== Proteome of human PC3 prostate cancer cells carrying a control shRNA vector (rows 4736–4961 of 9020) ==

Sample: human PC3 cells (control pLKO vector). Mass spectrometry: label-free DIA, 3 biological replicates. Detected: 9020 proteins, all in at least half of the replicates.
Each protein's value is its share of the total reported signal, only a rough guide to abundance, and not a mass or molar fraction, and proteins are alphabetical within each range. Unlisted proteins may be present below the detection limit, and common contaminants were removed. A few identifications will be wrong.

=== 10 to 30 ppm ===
ACAP3 (Arf-GAP with coiled-coil, ANK repeat and PH domain-containing protein 3); ACBD5 (Acyl-CoA-binding domain-containing protein 5); ADIPOR1 (Adiponectin receptor protein 1); AIG1 (Androgen-induced gene 1 protein); AKAP17A (A-kinase anchor protein 17A); AKTIP (AKT-interacting protein); ANAPC16 (Anaphase-promoting complex subunit 16); ANTXR1 (Anthrax toxin receptor 1); AP5Z1 (AP-5 complex subunit zeta-1); ARHGAP35 (Rho GTPase-activating protein 35); ARHGAP45 (Rho GTPase-activating protein 45); ARHGEF12 (Rho guanine nucleotide exchange factor 12); ARPIN (Arpin); AS3MT (Arsenite methyltransferase); ATAD3B (ATPase family AAA domain-containing protein 3B); ATP8B1 (Phospholipid-transporting ATPase IC); B3GLCT (Beta-1,3-glucosyltransferase); BCL7C (B-cell CLL/lymphoma 7 protein family member C); BLOC1S3 (Biogenesis of lysosome-related organelles complex 1 subunit 3); BMI1 (Polycomb complex protein BMI-1); BRWD1 (Bromodomain and WD repeat-containing protein 1); CA5B (Carbonic anhydrase 5B, mitochondrial); CAMKK1 (Calcium/calmodulin-dependent protein kinase kinase 1); CAMLG (Guided entry of tail-anchored proteins factor CAMLG); CASP2 (Caspase-2); CBX4 (E3 SUMO-protein ligase CBX4); CCNT1 (Cyclin-T1); CD58 (Lymphocyte function-associated antigen 3).
CDK12 (Cyclin-dependent kinase 12); CDK5RAP1 (Mitochondrial tRNA methylthiotransferase CDK5RAP1); CDKN2C (Cyclin-dependent kinase 4 inhibitor C); CDR2L (Cerebellar degeneration-related protein 2-like); CDYL (Chromodomain Y-like protein); CENPB (Major centromere autoantigen B); CEP55 (Centrosomal protein of 55 kDa); CHPF (Chondroitin sulfate synthase 2); CIAO2A (Cytosolic iron-sulfur assembly component 2A); CNOT6L (CCR4-NOT transcription complex subunit 6-like); COQ5 (2-methoxy-6-polyprenyl-1,4-benzoquinol methylase, mitochondrial); COX16 (Cytochrome c oxidase assembly protein COX16 homolog, mitochondrial); CRYBG3 (Very large A-kinase anchor protein); CWC15 (Spliceosome-associated protein CWC15 homolog); DDX28 (Probable ATP-dependent RNA helicase DDX28); DEF6 (Differentially expressed in FDCP 6 homolog); DENND10 (DENN domain-containing protein 10); DIP2A (Disco-interacting protein 2 homolog A); DIPK2A (Divergent protein kinase domain 2A); DMXL2 (DmX-like protein 2); DPF2 (Zinc finger protein ubi-d4); DUS2 (tRNA-dihydrouridine(20) synthase [NAD(P)+]-like); DYRK1A (Dual specificity tyrosine-phosphorylation-regulated kinase 1A); EPS8 (Epidermal growth factor receptor kinase substrate 8); ERC1 (ELKS/Rab6-interacting/CAST family member 1); ERG28 (Ergosterol biosynthetic protein 28 homolog); ERVK3-1 (Endogenous retrovirus group K3 member 1); ESRP2 (Epithelial splicing regulatory protein 2).
EZH2 (Histone-lysine N-methyltransferase EZH2); FAM117B (Protein FAM117B); FAM118B (Protein FAM118B); FAM241A (Uncharacterized protein FAM241A); FAM89B (Leucine repeat adapter protein 25); FANCI (Fanconi anemia group I protein); FBP1 (Fructose-1,6-bisphosphatase 1); FBXO21 (F-box only protein 21); FBXO3 (F-box only protein 3); FBXO45 (F-box/SPRY domain-containing protein 1); FCF1 (rRNA-processing protein FCF1 homolog); FIG4 (Polyphosphoinositide phosphatase); GADD45GIP1 (Large ribosomal subunit protein mL64); GALNS (N-acetylgalactosamine-6-sulfatase); GATB (Glutamyl-tRNA(Gln) amidotransferase subunit B, mitochondrial); GATC (Glutamyl-tRNA(Gln) amidotransferase subunit C, mitochondrial); GHITM (Growth hormone-inducible transmembrane protein); GINS2 (DNA replication complex GINS protein PSF2); GLT8D1 (Glycosyltransferase 8 domain-containing protein 1); GNPTG (N-acetylglucosamine-1-phosphotransferase subunit gamma); GOLGA5 (Golgin subfamily A member 5); GOLM1 (Golgi membrane protein 1); GPAT3 (Glycerol-3-phosphate acyltransferase 3); GPATCH1 (G patch domain-containing protein 1); GPC1 (Glypican-1); GSTM4 (Glutathione S-transferase Mu 4); GTF2H4 (General transcription factor IIH subunit 4); HEATR5B (HEAT repeat-containing protein 5B).
HOMER1 (Homer protein homolog 1); HYDIN (Hydrocephalus-inducing protein homolog); INTS7 (Integrator complex subunit 7); IPO13 (Importin-13); IPO8 (Importin-8); ISCA2 (Iron-sulfur cluster assembly 2 homolog, mitochondrial); JMJD7 (Bifunctional peptidase and (3S)-lysyl hydroxylase JMJD7); JMY (Junction-mediating and -regulatory protein); KANK2 (KN motif and ankyrin repeat domain-containing protein 2); KIF14 (Kinesin-like protein KIF14); KIF22 (Kinesin-like protein KIF22); KIN (DNA/RNA-binding protein KIN17); LPIN1 (Phosphatidate phosphatase LPIN1); LPIN2 (Phosphatidate phosphatase LPIN2); LRATD2 (Protein LRATD2); LRRC1 (Leucine-rich repeat-containing protein 1); MAN2A1 (Alpha-mannosidase 2); MAN2C1 (Alpha-mannosidase 2C1); MARK3 (MAP/microtubule affinity-regulating kinase 3); MED18 (Mediator of RNA polymerase II transcription subunit 18); MEF2D (Myocyte-specific enhancer factor 2D); MIER1 (Mesoderm induction early response protein 1); MMAB (Corrinoid adenosyltransferase MMAB); MMTAG2 (Multiple myeloma tumor-associated protein 2); MPDZ (Multiple PDZ domain protein); MPO (Myeloperoxidase); MPP7 (MAGUK p55 subfamily member 7); MPV17 (Mitochondrial inner membrane protein Mpv17).
MRFAP1 (MORF4 family-associated protein 1); MYO19 (Unconventional myosin-XIX); NDUFAF1 (Complex I intermediate-associated protein 30, mitochondrial); NEBL (Nebulette); NHSL3 (NHS-like protein 3); NIPSNAP3A (Protein NipSnap homolog 3A); NKTR (NK-tumor recognition protein); NMI (N-myc-interactor); NMNAT1 (Nicotinamide/nicotinic acid mononucleotide adenylyltransferase 1); NQO2 (Ribosyldihydronicotinamide dehydrogenase [quinone]); NR2F1 (COUP transcription factor 1); NUDT4 (Diphosphoinositol polyphosphate phosphohydrolase 2); NUMBL (Numb-like protein); NXT1 (NTF2-related export protein 1); OGFOD2 (2-oxoglutarate and iron-dependent oxygenase domain-containing protein 2); PAWR (PRKC apoptosis WT1 regulator protein); PDLIM2 (PDZ and LIM domain protein 2); PEX11B (Peroxisomal membrane protein 11B); PGS1 (CDP-diacylglycerol--glycerol-3-phosphate 3-phosphatidyltransferase, mitochondrial); PHAF1 (Phagosome assembly factor 1); PHF1 (PHD finger protein 1); PIK3CB (Phosphatidylinositol 4,5-bisphosphate 3-kinase catalytic subunit beta isoform); PLD2 (Phospholipase D2); PLEKHA2 (Pleckstrin homology domain-containing family A member 2); PLEKHG5 (Pleckstrin homology domain-containing family G member 5); PNPLA4 (Patatin-like phospholipase domain-containing protein 4); PPM1B (Protein phosphatase 1B); PPP1R12C (Protein phosphatase 1 regulatory subunit 12C).
PPP1R21 (Protein phosphatase 1 regulatory subunit 21); PPP4R3B (Serine/threonine-protein phosphatase 4 regulatory subunit 3B); PPT2 (Lysosomal thioesterase PPT2); PRKAG2 (5'-AMP-activated protein kinase subunit gamma-2); PTPN9 (Tyrosine-protein phosphatase non-receptor type 9); PTPRS (Receptor-type tyrosine-protein phosphatase S); PYGO2 (Pygopus homolog 2); RAB11FIP5 (Rab11 family-interacting protein 5); RAB3A (Ras-related protein Rab-3A); RASSF8 (Ras association domain-containing protein 8); RBM42 (RNA-binding protein 42); RBM45 (RNA-binding protein 45); RBMX2 (RNA-binding motif protein, X-linked 2); RBP7 (Retinoid-binding protein 7); RIGI (Antiviral innate immune response receptor RIG-I); RIMKLA (N-acetylaspartylglutamate synthase A); RNASEH2B (Ribonuclease H2 subunit B); RNF123 (E3 ubiquitin-protein ligase RNF123); RNF149 (E3 ubiquitin-protein ligase RNF149); RPP14 (Ribonuclease P protein subunit p14); RPP38 (Ribonuclease P protein subunit p38); RRP36 (Ribosomal RNA processing protein 36 homolog); S100A9 (Protein S100-A9); SACS (Sacsin); SAMD9 (Sterile alpha motif domain-containing protein 9); SAP130 (Histone deacetylase complex subunit SAP130); SDHC (Succinate dehydrogenase cytochrome b560 subunit, mitochondrial); SETDB1 (Histone-lysine N-methyltransferase SETDB1).
SIPA1L3 (Signal-induced proliferation-associated 1-like protein 3); SIRT1 (NAD-dependent protein deacetylase sirtuin-1); SIRT2 (NAD-dependent protein deacetylase sirtuin-2); SLC11A2 (Natural resistance-associated macrophage protein 2); SLC12A7 (Solute carrier family 12 member 7); SLC33A1 (Acetyl-coenzyme A transporter 1); SLC35A4 (SLC35A4 upstream open reading frame protein); SLC37A4 (Glucose-6-phosphate exchanger SLC37A4); SLC39A10 (Zinc transporter ZIP10); SLFN5 (Schlafen family member 5); SLIT2 (Slit homolog 2 protein); SMAD1 (Mothers against decapentaplegic homolog 1); SMARCA2 (SWI/SNF-related matrix-associated actin-dependent regulator of chromatin subfamily A member 2); SMG1 (Serine/threonine-protein kinase SMG1); SMIM12 (Small integral membrane protein 12); SNX18 (Sorting nexin-18); SNX33 (Sorting nexin-33); SORL1 (Sortilin-related receptor); STARD3NL (STARD3 N-terminal-like protein); STX10 (Syntaxin-10); STX8 (Syntaxin-8); SUGP1 (SURP and G-patch domain-containing protein 1); SURF1 (Surfeit locus protein 1); SYNRG (Synergin gamma); TADA2B (Transcriptional adapter 2-beta); TANC2 (Protein TANC2); TAOK1 (Serine/threonine-protein kinase TAO1); TBK1 (Serine/threonine-protein kinase TBK1).
TERF2IP (Telomeric repeat-binding factor 2-interacting protein 1); TLK2 (Serine/threonine-protein kinase tousled-like 2); TLN2 (Talin-2); TMA16 (Translation machinery-associated protein 16); TMEM165 (Putative divalent cation/proton antiporter TMEM165); TMEM223 (Transmembrane protein 223); TNRC6B (Trinucleotide repeat-containing gene 6B protein); TOMM7 (Mitochondrial import receptor subunit TOM7 homolog); TRAPPC12 (Trafficking protein particle complex subunit 12); TSEN2 (tRNA-splicing endonuclease subunit Sen2); TSEN54 (tRNA-splicing endonuclease subunit Sen54); TTYH3 (Protein tweety homolog 3); TUT4 (Terminal uridylyltransferase 4); ULBP2 (UL16-binding protein 2); UNG (Uracil-DNA glycosylase); UPF3B (Regulator of nonsense transcripts 3B); USP13 (Ubiquitin carboxyl-terminal hydrolase 13); USP34 (Ubiquitin carboxyl-terminal hydrolase 34); UVRAG (UV radiation resistance-associated gene protein); VAV2 (Guanine nucleotide exchange factor VAV2); VPS13A (Intermembrane lipid transfer protein VPS13A); WDR91 (WD repeat-containing protein 91); WDTC1 (WD and tetratricopeptide repeats protein 1); WRAP53 (Telomerase Cajal body protein 1); YIPF2 (Protein YIPF2); ZBTB10 (Zinc finger and BTB domain-containing protein 10); ZFYVE21 (Zinc finger FYVE domain-containing protein 21); ZNF280C (Zinc finger protein 280C).
ZNF451 (E3 SUMO-protein ligase ZNF451); ZNF593 (Zinc finger protein 593).